Toxoplasma gondii TGGT1_215680 – SAG-related sequence SRS18

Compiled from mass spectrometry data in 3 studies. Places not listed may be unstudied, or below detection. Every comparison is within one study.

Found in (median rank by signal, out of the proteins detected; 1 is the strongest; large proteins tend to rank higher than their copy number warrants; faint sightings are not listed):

tachyzoites  rank 2700 of 4800 (2 studies, 2300 to 3100)

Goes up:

Toxoplasma gondii GT1 tachyzoites purified from infected human foreskin fibroblast cultures; iron depletion (deferoxamine) vs control: 2.2x (n=3)
Toxoplasma gondii tachyzoites (RH dKU80 background) complemented with TgPRO, grown in human fibroblasts and isolated; 1% oxygen vs 21% oxygen, in parasites with RNA-binding-deficient TgPRO mutant: 1.3x (n=3)